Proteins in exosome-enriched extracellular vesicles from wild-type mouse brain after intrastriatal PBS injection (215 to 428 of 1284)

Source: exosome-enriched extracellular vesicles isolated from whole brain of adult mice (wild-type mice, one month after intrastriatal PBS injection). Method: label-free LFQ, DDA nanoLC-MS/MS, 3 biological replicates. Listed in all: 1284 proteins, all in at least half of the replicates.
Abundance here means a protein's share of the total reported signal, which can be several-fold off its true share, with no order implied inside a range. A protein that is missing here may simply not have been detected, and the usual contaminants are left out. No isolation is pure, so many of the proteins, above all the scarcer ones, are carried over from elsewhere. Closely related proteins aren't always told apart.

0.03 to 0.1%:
{"symbol": "Abhd12", "name": "Lysophosphatidylserine lipase ABHD12"}
{"symbol": "Aco2", "name": "Aconitate hydratase, mitochondrial"}
{"symbol": "Acot7", "name": "Cytosolic acyl coenzyme A thioester hydrolase"}
{"symbol": "Actc1/Acta1/Acta2/…", "name": "Actin, alpha cardiac muscle 1"}
{"symbol": "Adam22", "name": "Disintegrin and metalloproteinase domain-containing protein 22"}
{"symbol": "Adam23", "name": "Disintegrin and metalloproteinase domain-containing protein 23"}
{"symbol": "Agpat3", "name": "1-acyl-sn-glycerol-3-phosphate acyltransferase gamma"}
{"symbol": "Ahcyl1", "name": "S-adenosylhomocysteine hydrolase-like protein 1"}
{"symbol": "Aig1", "name": "Androgen-induced gene 1 protein"}
{"symbol": "Amph", "name": "Amphiphysin"}
{"symbol": "Anxa7", "name": "Annexin A7"}
{"symbol": "Ap2a1", "name": "AP-2 complex subunit alpha-1"}
{"symbol": "Ap2b1", "name": "AP-2 complex subunit beta"}
{"symbol": "Ap2m1", "name": "AP-2 complex subunit mu"}
{"symbol": "App", "name": "Amyloid-beta precursor protein"}
{"symbol": "Arhgap1", "name": "Rho GTPase-activating protein 1"}
{"symbol": "Arhgdia", "name": "Rho GDP-dissociation inhibitor 1"}
{"symbol": "Arl8a", "name": "ADP-ribosylation factor-like protein 8A"}
{"symbol": "Atp2b4", "name": "Plasma membrane calcium-transporting ATPase 4"}
{"symbol": "Atp5f1b", "name": "ATP synthase F(1) complex catalytic subunit beta, mitochondrial"}
{"symbol": "Atp5me", "name": "ATP synthase F(0) complex subunit e, mitochondrial"}
{"symbol": "Atp5mg", "name": "ATP synthase F(0) complex subunit g, mitochondrial"}
{"symbol": "Atp6v0e2", "name": "V-type proton ATPase subunit e 2"}
{"symbol": "Atp6v1a", "name": "V-type proton ATPase catalytic subunit A"}
{"symbol": "Atp6v1b2", "name": "V-type proton ATPase subunit B, brain isoform"}
{"symbol": "Atp6v1e1", "name": "V-type proton ATPase subunit E 1"}
{"symbol": "Bcan", "name": "Brevican core protein"}
{"symbol": "Bcap31", "name": "B-cell receptor-associated protein 31"}
{"symbol": "Cacna2d1", "name": "Voltage-dependent calcium channel subunit alpha-2/delta-1"}
{"symbol": "Cacna2d2", "name": "Voltage-dependent calcium channel subunit alpha-2/delta-2"}
{"symbol": "Cadm1", "name": "Cell adhesion molecule 1"}
{"symbol": "Calb2", "name": "Calretinin"}
{"symbol": "Camkv", "name": "CaM kinase-like vesicle-associated protein"}
{"symbol": "Cd200", "name": "OX-2 membrane glycoprotein"}
{"symbol": "Cdh13", "name": "Cadherin-13"}
{"symbol": "Cdipt", "name": "CDP-diacylglycerol--inositol 3-phosphatidyltransferase"}
{"symbol": "Cisd1", "name": "CDGSH iron-sulfur domain-containing protein 1"}
{"symbol": "Cltc", "name": "Clathrin heavy chain 1"}
{"symbol": "Cntnap1", "name": "Contactin-associated protein 1"}
{"symbol": "Cox6a1", "name": "Cytochrome c oxidase subunit 6A1, mitochondrial"}
{"symbol": "Cox6b1", "name": "Cytochrome c oxidase subunit 6B1"}
{"symbol": "Cpe", "name": "Carboxypeptidase E"}
{"symbol": "Cpne5", "name": "Copine-5"}
{"symbol": "Cpne6", "name": "Copine-6"}
{"symbol": "Crmp1", "name": "Dihydropyrimidinase-related protein 1"}
{"symbol": "Cs", "name": "Citrate synthase, mitochondrial"}
{"symbol": "Ddah1", "name": "N(G),N(G)-dimethylarginine dimethylaminohydrolase 1"}
{"symbol": "Ddost", "name": "Dolichyl-diphosphooligosaccharide--protein glycosyltransferase 48 kDa subunit"}
{"symbol": "Dnm1", "name": "Dynamin-1"}
{"symbol": "Dstn", "name": "Destrin"}
{"symbol": "Dynll2", "name": "Dynein light chain 2, cytoplasmic"}
{"symbol": "Eef1a1", "name": "Elongation factor 1-alpha 1"}
{"symbol": "Emb", "name": "Embigin"}
{"symbol": "Enpp6", "name": "Glycerophosphocholine cholinephosphodiesterase ENPP6"}
{"symbol": "Epb41l3", "name": "Band 4.1-like protein 3"}
{"symbol": "Epdr1", "name": "Mammalian ependymin-related protein 1"}
{"symbol": "Ephx1", "name": "Epoxide hydrolase 1"}
{"symbol": "Erlin2", "name": "Erlin-2"}
{"symbol": "Fbxo2", "name": "F-box only protein 2"}
{"symbol": "Flot1", "name": "Flotillin-1"}
{"symbol": "Fscn1", "name": "Fascin"}
{"symbol": "Fth1", "name": "Ferritin heavy chain"}
{"symbol": "Fxyd6", "name": "FXYD domain-containing ion transport regulator 6"}
{"symbol": "Gabbr1", "name": "Gamma-aminobutyric acid type B receptor subunit 1"}
{"symbol": "Gabbr2", "name": "Gamma-aminobutyric acid type B receptor subunit 2"}
{"symbol": "Gabra1", "name": "Gamma-aminobutyric acid receptor subunit alpha-1"}
{"symbol": "Gabrg2", "name": "Gamma-aminobutyric acid receptor subunit gamma-2"}
{"symbol": "Ganab", "name": "Neutral alpha-glucosidase AB"}
{"symbol": "Gda", "name": "Guanine deaminase"}
{"symbol": "Gde1", "name": "Glycerophosphodiester phosphodiesterase 1"}
{"symbol": "Gdi2", "name": "Rab GDP dissociation inhibitor beta"}
{"symbol": "Ggt7", "name": "Glutathione hydrolase 7"}
{"symbol": "Glg1", "name": "Golgi apparatus protein 1"}
{"symbol": "Glo1", "name": "Lactoylglutathione lyase"}
{"symbol": "Glud1", "name": "Glutamate dehydrogenase 1, mitochondrial"}
{"symbol": "Gnas", "name": "Guanine nucleotide-binding protein G(s) subunit alpha isoforms short"}
{"symbol": "Gnaz", "name": "Guanine nucleotide-binding protein G(z) subunit alpha"}
{"symbol": "Gpd1", "name": "Glycerol-3-phosphate dehydrogenase [NAD(+)], cytoplasmic"}
{"symbol": "Gpd2", "name": "Glycerol-3-phosphate dehydrogenase, mitochondrial"}
{"symbol": "Gria3", "name": "Glutamate receptor 3"}
{"symbol": "Grin1", "name": "Glutamate receptor ionotropic, NMDA 1"}
{"symbol": "Grm3", "name": "Metabotropic glutamate receptor 3"}
{"symbol": "Hacd3", "name": "Very-long-chain (3R)-3-hydroxyacyl-CoA dehydratase 3"}
{"symbol": "Hepacam", "name": "Hepatic and glial cell adhesion molecule"}
{"symbol": "Hpca", "name": "Neuron-specific calcium-binding protein hippocalcin"}
{"symbol": "Hpcal4", "name": "Hippocalcin-like protein 4"}
{"symbol": "Hras", "name": "GTPase HRas"}
{"symbol": "Hspe1", "name": "10 kDa heat shock protein, mitochondrial"}
{"symbol": "Hyou1", "name": "Hypoxia up-regulated protein 1"}
{"symbol": "Igsf8", "name": "Immunoglobulin superfamily member 8"}
{"symbol": "Isyna1", "name": "Inositol-3-phosphate synthase 1"}
{"symbol": "Kcna1", "name": "Potassium voltage-gated channel subfamily A member 1"}
{"symbol": "Kcnab2", "name": "Voltage-gated potassium channel subunit beta-2"}
{"symbol": "Kdelr1", "name": "ER lumen protein-retaining receptor 1"}
{"symbol": "L1cam", "name": "Neural cell adhesion molecule L1"}
{"symbol": "Lman1", "name": "Protein ERGIC-53"}
{"symbol": "Lman2", "name": "Vesicular integral-membrane protein VIP36"}
{"symbol": "Lrp1", "name": "Prolow-density lipoprotein receptor-related protein 1"}
{"symbol": "Maob", "name": "Amine oxidase [flavin-containing] B"}
{"symbol": "Marcks", "name": "Myristoylated alanine-rich C-kinase substrate"}
{"symbol": "Mboat7", "name": "Membrane-bound acylglycerophosphatidylinositol O-acyltransferase MBOAT7"}
{"symbol": "Mif", "name": "Macrophage migration inhibitory factor"}
{"symbol": "Mpdu1", "name": "Mannose-P-dolichol utilization defect 1 protein"}
{"symbol": "Mt-Cyb", "name": "Cytochrome b"}
{"symbol": "Mtch2", "name": "Mitochondrial carrier homolog 2"}
{"symbol": "Mtco1", "name": "Cytochrome c oxidase subunit 1"}
{"symbol": "Myadm", "name": "Myeloid-associated differentiation marker"}
{"symbol": "Ncald", "name": "Neurocalcin-delta"}
{"symbol": "Ncam2", "name": "Neural cell adhesion molecule 2"}
{"symbol": "Ncan", "name": "Neurocan core protein"}
{"symbol": "Ndrg2", "name": "Protein NDRG2"}
{"symbol": "Ndufa11", "name": "NADH dehydrogenase [ubiquinone] 1 alpha subcomplex subunit 11"}
{"symbol": "Ndufa13", "name": "NADH dehydrogenase [ubiquinone] 1 alpha subcomplex subunit 13"}
{"symbol": "Ndufa8", "name": "NADH dehydrogenase [ubiquinone] 1 alpha subcomplex subunit 8"}
{"symbol": "Ndufb10", "name": "NADH dehydrogenase [ubiquinone] 1 beta subcomplex subunit 10"}
{"symbol": "Ndufb3", "name": "NADH dehydrogenase [ubiquinone] 1 beta subcomplex subunit 3"}
{"symbol": "Ndufb5", "name": "NADH dehydrogenase [ubiquinone] 1 beta subcomplex subunit 5, mitochondrial"}
{"symbol": "Ndufb7", "name": "NADH dehydrogenase [ubiquinone] 1 beta subcomplex subunit 7"}
{"symbol": "Ndufb9", "name": "NADH dehydrogenase [ubiquinone] 1 beta subcomplex subunit 9"}
{"symbol": "Ndufs5", "name": "NADH dehydrogenase [ubiquinone] iron-sulfur protein 5"}
{"symbol": "Nfasc", "name": "Neurofascin"}
{"symbol": "Nme1", "name": "Nucleoside diphosphate kinase A"}
{"symbol": "Nrxn1", "name": "Neurexin-1"}
{"symbol": "Nucb1", "name": "Nucleobindin-1"}
{"symbol": "Pacsin1", "name": "Protein kinase C and casein kinase substrate in neurons protein 1"}
{"symbol": "Pafah1b2", "name": "Platelet-activating factor acetylhydrolase IB subunit alpha2"}
{"symbol": "Pcyox1", "name": "Prenylcysteine oxidase 1"}
{"symbol": "Pcyox1l", "name": "Prenylcysteine oxidase 1-like"}
{"symbol": "Pde10a", "name": "cAMP and cAMP-inhibited cGMP 3',5'-cyclic phosphodiesterase 10A"}
{"symbol": "Pdia4", "name": "Protein disulfide-isomerase A4"}
{"symbol": "Pdia6", "name": "Protein disulfide-isomerase A6"}
{"symbol": "Pdxk", "name": "Pyridoxal kinase"}
{"symbol": "Pfkm", "name": "ATP-dependent 6-phosphofructokinase, muscle type"}
{"symbol": "Pfn1", "name": "Profilin-1"}
{"symbol": "Pfn2", "name": "Profilin-2"}
{"symbol": "Pld3", "name": "5'-3' exonuclease PLD3"}
{"symbol": "Ppp3ca", "name": "Protein phosphatase 3 catalytic subunit alpha"}
{"symbol": "Ppp3r1", "name": "Calcineurin subunit B type 1"}
{"symbol": "Prdx1", "name": "Peroxiredoxin-1"}
{"symbol": "Prdx4", "name": "Peroxiredoxin-4"}
{"symbol": "Prdx5", "name": "Peroxiredoxin-5, mitochondrial"}
{"symbol": "Prkaca", "name": "cAMP-dependent protein kinase catalytic subunit alpha"}
{"symbol": "Prkar2b", "name": "cAMP-dependent protein kinase type II-beta regulatory subunit"}
{"symbol": "Prkcsh", "name": "Glucosidase 2 subunit beta"}
{"symbol": "Prxl2a", "name": "Peroxiredoxin-like 2A"}
{"symbol": "Pvalb", "name": "Parvalbumin alpha"}
{"symbol": "Pygb", "name": "Glycogen phosphorylase, brain form"}
{"symbol": "Rab10", "name": "Ras-related protein Rab-10"}
{"symbol": "Rab11b/Rab11a", "name": "Ras-related protein Rab-11B"}
{"symbol": "Rab2a", "name": "Ras-related protein Rab-2A"}
{"symbol": "Rab5a", "name": "Ras-related protein Rab-5A"}
{"symbol": "Rap2b", "name": "Ras-related protein Rap-2b"}
{"symbol": "Rcn2", "name": "Reticulocalbin-2"}
{"symbol": "Reep5", "name": "Receptor expression-enhancing protein 5"}
{"symbol": "Rhob", "name": "Rho-related GTP-binding protein RhoB"}
{"symbol": "Rpn1", "name": "Dolichyl-diphosphooligosaccharide--protein glycosyltransferase subunit 1"}
{"symbol": "Rpn2", "name": "Dolichyl-diphosphooligosaccharide--protein glycosyltransferase subunit 2"}
{"symbol": "Rtn3", "name": "Reticulon-3"}
{"symbol": "Rtn4", "name": "Reticulon-4"}
{"symbol": "Scamp5", "name": "Secretory carrier-associated membrane protein 5"}
{"symbol": "Scn4b", "name": "Sodium channel regulatory subunit beta-4"}
{"symbol": "Sdha", "name": "Succinate dehydrogenase [ubiquinone] flavoprotein subunit, mitochondrial"}
{"symbol": "Septin7", "name": "Septin-7"}
{"symbol": "Serinc1", "name": "Serine incorporator 1"}
{"symbol": "Sh3gl2", "name": "Endophilin-A1"}
{"symbol": "Shisa4", "name": "Protein shisa-4"}
{"symbol": "Sirt2", "name": "NAD-dependent protein deacetylase sirtuin-2"}
{"symbol": "Skp1", "name": "S-phase kinase-associated protein 1"}
{"symbol": "Slc1a4", "name": "Neutral amino acid transporter A"}
{"symbol": "Slc25a11", "name": "Mitochondrial 2-oxoglutarate/malate carrier protein"}
{"symbol": "Slc25a12", "name": "Electrogenic aspartate/glutamate antiporter SLC25A12, mitochondrial"}
{"symbol": "Slc30a3", "name": "Probable proton-coupled zinc antiporter SLC30A3"}
{"symbol": "Slc38a3", "name": "Sodium-coupled neutral amino acid transporter 3"}
{"symbol": "Slc44a1", "name": "Choline transporter-like protein 1"}
{"symbol": "Slc44a2", "name": "Choline transporter-like protein 2"}
{"symbol": "Slc4a10", "name": "Sodium-driven chloride bicarbonate exchanger"}
{"symbol": "Slc6a7", "name": "Sodium-dependent proline transporter"}
{"symbol": "Slc7a14", "name": "Solute carrier family 7 member 14"}
{"symbol": "Slc7a5", "name": "Large neutral amino acids transporter small subunit 1"}
{"symbol": "Slc7a8", "name": "Large neutral amino acids transporter small subunit 2"}
{"symbol": "Slc8a1", "name": "Sodium/calcium exchanger 1"}
{"symbol": "Snap91", "name": "Clathrin coat assembly protein AP180"}
{"symbol": "Sod2", "name": "Superoxide dismutase [Mn], mitochondrial"}
{"symbol": "Sort1", "name": "Sortilin"}
{"symbol": "Ssr1", "name": "Translocon-associated protein subunit alpha"}
{"symbol": "Stt3a", "name": "Dolichyl-diphosphooligosaccharide--protein glycosyltransferase subunit STT3A"}
{"symbol": "Stt3b", "name": "Dolichyl-diphosphooligosaccharide--protein glycosyltransferase subunit STT3B"}
{"symbol": "Stx12", "name": "Syntaxin-12"}
{"symbol": "Surf4", "name": "Surfeit locus protein 4"}
{"symbol": "Sv2c", "name": "Synaptic vesicle glycoprotein 2C"}
{"symbol": "Syn2", "name": "Synapsin-2"}
{"symbol": "Synj1", "name": "Synaptojanin-1"}
{"symbol": "Syt2", "name": "Synaptotagmin-2"}
{"symbol": "Syt5", "name": "Synaptotagmin-5"}
{"symbol": "Syt7", "name": "Synaptotagmin-7"}
{"symbol": "Tceal3", "name": "Transcription elongation factor A protein-like 3"}
{"symbol": "Tecr", "name": "Very-long-chain enoyl-CoA reductase"}
{"symbol": "Tf", "name": "Serotransferrin"}
{"symbol": "Tkt", "name": "Transketolase"}
{"symbol": "Tmed2", "name": "Transmembrane emp24 domain-containing protein 2"}
{"symbol": "Tmed4", "name": "Transmembrane emp24 domain-containing protein 4"}
{"symbol": "Tmx1", "name": "Thioredoxin-related transmembrane protein 1"}
{"symbol": "Tmx3", "name": "Protein disulfide-isomerase TMX3"}
{"symbol": "Txn", "name": "Thioredoxin"}
{"symbol": "Uba1", "name": "Ubiquitin-like modifier-activating enzyme 1"}
{"symbol": "Ube2n", "name": "Ubiquitin-conjugating enzyme E2 N"}
{"symbol": "Uqcrq", "name": "Cytochrome b-c1 complex subunit 8"}
{"symbol": "Vamp1", "name": "Vesicle-associated membrane protein 1"}
{"symbol": "Vcp", "name": "Transitional endoplasmic reticulum ATPase"}
{"symbol": "Wdr1", "name": "WD repeat-containing protein 1"}
{"symbol": "Wfs1", "name": "Wolframin"}
{"symbol": "Ywhab", "name": "14-3-3 protein beta/alpha"}
{"symbol": "Ywhah", "name": "14-3-3 protein eta"}
{"symbol": "Ywhaq", "name": "14-3-3 protein theta"}